**Proteasome activator subunit 3 interacting protein 1 (PSME3IP1), Sus scrofa**

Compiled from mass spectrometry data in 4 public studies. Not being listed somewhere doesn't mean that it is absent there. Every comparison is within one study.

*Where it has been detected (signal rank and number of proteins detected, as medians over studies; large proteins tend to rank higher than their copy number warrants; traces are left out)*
endometrium; #1800 of 5100 (1 study)
pancreas; #3800 of 6900 (1 study)
anterior pituitary cells; #4100 of 6400 (1 study)
pancreatic ductal organoids; #4900 of 8300 (1 study)